Negative-mode metabolite profile of mouse colonic contents under a control diet

This profile covers colonic contents from adult C57BL/6 mice kept for three weeks on a standard diet without prebiotic supplement. It is the control arm of an experiment on galactooligosaccharide, a fermentable fibre. Gut bacteria convert tryptophan into indole compounds, such as indole-3-acetate, that can act on the host.

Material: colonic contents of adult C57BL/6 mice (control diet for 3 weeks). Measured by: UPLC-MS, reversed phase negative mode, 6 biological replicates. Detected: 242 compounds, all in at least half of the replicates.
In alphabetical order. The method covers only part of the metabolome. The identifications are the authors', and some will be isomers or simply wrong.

• 1,5-Anhydroglucitol
• 1-Methyl-beta-carboline-3-carboxylic acid; detected in 3 of 6
• 10-Hydroxystearic acid
• 12,13-DiHOME
• 12-Dehydrocholic acid
• 12-HETE
• 12-Ketolithocholic acid
• 13-HODE or 9-HODE
• 16-Hydroxypalmitic acid
• 18-Methylnonadecanoic acid
• 2'-Deoxyuridine
• 2'-O-Methyluridine; detected in 3 of 6
• 2-Hydroxyarachidic acid (tentative)
• 2-Hydroxybehenic acid
• 2-Hydroxymyristic acid
• 2-Hydroxynervonic acid (tentative)
• 2-Hydroxypalmitic acid
• 2-Hydroxysebacic acid
• 2-Hydroxystearic acid
• 2-Oxindole-3-acetic acid
• 3-(3-Hydroxyphenyl)propionic acid
• 3-(4-Hydroxyphenyl)lactic acid
• 3-(4-Hydroxyphenyl)propionic acid
• 3-Dehydrocholic acid; detected in 3 of 6
• 3-Dehydrodeoxycholic acid
• 3-Deoxy-D-manno-octulosonic acid
• 3-Hydroxybehenic acid (tentative); detected in 4 of 6
• 3-Hydroxyhexadecanoic acid
• 3-Hydroxymargaric acid
• 3-Hydroxymargaroylglycine
• 3-Hydroxystearic acid
• 3-Indoleglyoxylic acid; detected in 5 of 6
• 3-Methyl-2-oxopentanoic acid
• 3-Phenylpropanoic acid
• 3beta-Hydroxy-5-cholenoic acid
• 3beta-Hydroxy-5-cholestenoic acid; detected in 5 of 6
• 4-Hydroxybenzaldehyde
• 4-Hydroxybenzoic acid
• 4-Hydroxycinnamic acid
• 4-Hydroxymandelic acid
• 4-Hydroxyphenylacetic acid
• 4-Hydroxyphenylpyruvic acid
• 4-Methyl-2-oxopentanoic acid
• 4-Methylthio-2-oxobutanoic acid
• 4-Pyridoxic acid
• 4-Thiouracil; detected in 3 of 6
• 5,6-Dihydrouridine
• 5-Methyluridine
• 6-beta-Hydroxylithocholic acid
• 6-Oxolithocholic acid
• 7,12-Diketolithocholic acid
• 7-Ketodeoxycholic acid
• 7alpha-Hydroxy-3-oxo-4-cholestenoic acid
• 9,10-DiHOME
• 9,10-DiHOME sulfate
• Aconitic acid; detected in 3 of 6
• Adenylyl-(3'->5')-adenosine (tentative)
• alpha-Muricholic acid
• ApG (tentative)
• ApU
• Arachidonic acid
• Azelaic acid
• Benzoic acid
• beta-Muricholic acid
• Biopterin
• Butyric acid
• Chenodeoxycholic acid
• Chenodeoxycholic acid sulfate
• Cholic acid
• Cholic acid sulfate
• Citric acid
• CpU (tentative)
• Daidzein
• Dehydrolithocholic acid
• Deoxycholic acid
• Deoxyguanosine
• Deoxyinosine
• DHA
• Digalactosylglycerol (tentative); detected in 4 of 6
• Dihydrocaffeic acid
• DIMBOA
• Dodecanedioic acid
• Eicosanedioic acid
• Enterolactone
• EPA
• Erythrose
• FA 10:0
• FA 12:0
• FA 12:1
• FA 12:1;DC (tentative)
• FA 14:1
• FA 14:2 (tentative)
• FA 15:0
• FA 16:1;DC (tentative)
• FA 16:2
• FA 16:3
• FA 17:0
• FA 17:1
• FA 18:3
• FA 19:0
• FA 19:1
• FA 20:0
• FA 20:1
• FA 20:2
• FA 20:3
• FA 22:1
• FA 22:2
• FA 22:3 (tentative)
• FA 22:4
• FA 22:5
• FA 24:6
• FA 6:0
• FA 7:0
• FA 8:0
• Ferulic acid; detected in 4 of 6
• gamma-CEHC
• Genistein; detected in 3 of 6
• Glycerol
• Glycocholic acid sulfate; detected in 5 of 6
• Glycodeoxycholic acid
• Glycomuricholic acid (tentative)
• GpU; detected in 3 of 6
• Guanosine 2',3'-cyclic phosphate; detected in 4 of 6
• Hexadecanedioic acid
• Hippuric acid; detected in 4 of 6
• Histidine
• Hydroxyundecanedioic acid (tentative)
• Hyocholic acid
• I-Urobilinogen
• Indole-3-carboxylic acid; detected in 3 of 6
• Indoleacetic acid
• Isohyodeoxycholic acid
• Isoleucylglycine
• Isovaleric acid
• Isovalerylglycine; detected in 5 of 6
• Kynurenic acid
• Lactobacillic acid
• Linoleic acid
• Lithocholic acid
• LPA 16:0
• LPA 18:0
• LPC 18:2
• LPC 20:4 (tentative); detected in 4 of 6
• LPE 18:0 (tentative)
• LPE 18:2 (tentative)
• LPE 20:4 (tentative)
• LPG 16:0 (tentative)
• LPG 18:0
• LPG 18:1 (tentative)
• LPG 18:2 (tentative); detected in 3 of 6
• LPI 16:0
• LPI 18:0
• LPI 18:1; detected in 3 of 6
• LPS 16:0 (tentative); detected in 5 of 6
• LPS 18:0 (tentative)
• LPS 18:1; detected in 4 of 6
• Malic acid
• Maltotriose
• Mead acid
• MG 14:0
• MG 15:0
• MG 16:0
• MG 16:0;O (tentative)
• MG 16:1 (tentative); detected in 3 of 6
• MG 17:0
• MG 17:1 (tentative); detected in 3 of 6
• MG 18:1
• MG 18:2
• MG 18:3; detected in 3 of 6
• MG 20:2; detected in 3 of 6
• MG 20:2 (tentative); detected in 3 of 6
• MG 20:3
• MG 20:4
• MG 22:6; detected in 3 of 6
• MGMG 16:0 (tentative); detected in 4 of 6
• Myristic acid
• N-Acetyl-beta-glucosaminylamine
• N-Acetylisoleucine
• N-Acetylleucine
• N-Acetylmethionine
• N-Acetylmuramic acid
• N-Acetylphenylalanine
• N-Acetyltaurine
• N-Acetylthreonine
• N-Acetyltyrosine
• N-Acetylvaline
• N-delta-Acetylornithine; detected in 4 of 6
• N-Formylmethionine
• N-Formylphenylalanine
• N-Palmitoylglycine; detected in 4 of 6
• N-Stearoyltaurine
• N2,N6-Diacetyllysine
• N2-Acetyllysine
• N6-Acetyllysine
• Nonadecanoic acid
• Octadecadienedioic acid (tentative); detected in 5 of 6
• Octadecanedioic acid
• Octadecenedioic acid (tentative)
• Oleic acid or Vaccenic acid
• p-Cresol sulfate
• Palmitic acid
• Palmitoleic acid
• Pantethine
• Pentadecanoic acid
• Phenol sulfate
• Phenylacetic acid
• Phenylacetylglycine; detected in 5 of 6
• Phenyllactic acid; detected in 5 of 6
• Phenylpyruvic acid
• Pseudouridine
• Pyroglutamic acid
• S-Sulfocysteine
• Sebacic acid
• Stearic acid
• Stearidonic acid; detected in 4 of 6
• Sulfate (tentative)
• Tartaric acid
• Tartronic acid; detected in 4 of 6
• Taurochenodeoxycholic acid
• Taurocholic acid
• Taurodeoxycholic acid
• Taurohyodeoxycholic acid
• Tauromuricholic acid
• Tauroursodeoxycholic acid
• Tetradecanedioic acid
• Threonylphenylalanine
• Thymidine
• Thymine
• Tyrosol; detected in 3 of 6
• Tyrosylglycine
• Undecanedioic acid
• Undecanoic acid
• UpC (tentative)
• UpG; detected in 4 of 6
• UpU
• Uric acid
• Uridine
• Urobilin
• Ursocholic acid
• Valeric acid
• Valerylglycine; detected in 3 of 6
• Xanthosine

Mouse-specific muricholic acids sit alongside secondary bile acids such as deoxycholic and lithocholic acid, which are made by gut bacteria from host bile acids. Short-chain fatty acids (butyric, valeric, isovaleric) and indole derivatives such as indoleacetic acid and indole-3-carboxylic acid are also detected. Daidzein, genistein and enterolactone come from soy and plant lignans in the chow, in some cases after bacterial conversion.